fibulin-5 isoform X3 (XP_001929062.1) in Sus scrofa

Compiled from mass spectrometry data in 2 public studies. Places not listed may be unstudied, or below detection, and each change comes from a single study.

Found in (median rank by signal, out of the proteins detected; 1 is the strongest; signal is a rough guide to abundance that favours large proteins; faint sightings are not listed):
- heart — rank 760 of 1700 (1 study)
- skeletal muscle — rank 820 of 1800 (2 studies, 770 to 870)
- biceps femoris muscle — rank 620 of 910 (1 study)
- skeletal muscle (upper arm) — rank 860 of 1600 (1 study)
- skeletal muscle (thigh) — rank 930 of 1700 (1 study)